Title: Digalacturonic acid

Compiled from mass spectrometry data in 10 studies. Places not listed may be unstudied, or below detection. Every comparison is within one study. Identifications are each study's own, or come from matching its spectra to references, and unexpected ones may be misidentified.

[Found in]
- liver (Mus musculus)	2 studies
- duodenum (Canis lupus familiaris)	1 study
- ileum (Canis lupus familiaris)	1 study
- colon (Canis lupus familiaris)	1 study
- rectum (Canis lupus familiaris)	1 study
- jejunum lumen (Homo sapiens)	1 study
- feces (Homo sapiens)	1 study
- gut (Mus musculus)	1 study
- kidney (Mus musculus)	1 study
- lung (Mus musculus)	1 study
- cecal contents (Mus musculus)	1 study
- cecal contents (Mus musculus with Clostridioides difficile)	1 study
- cecal contents (Mus musculus with Bacteroides thetaiotaomicron with Clostridium sporogenes with Escherichia coli)	1 study
- cecal contents (Mus musculus with Bacteroides thetaiotaomicron with Clostridium sporogenes with Escherichia coli with Clostridioides difficile)	1 study
- heart (Mus musculus)	1 study
- feces (microbial community with Homo sapiens)	1 study

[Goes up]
- cecal contents of adult C57BL/6 mice; streptomycin treatment vs untreated: quantified only in Cecum streptomycin (n=4)
- cecal contents of gnotobiotic Swiss Webster mice colonized with B. thetaiotaomicron, C. sporogenes and E. coli; wild-type vs toxin-deficient C. difficile R20291 infection: 3× (n=5)

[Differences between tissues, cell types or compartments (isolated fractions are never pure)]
- intestinal contents of healthy adult dogs; ileum vs duodenum: 3.6× higher (n=6)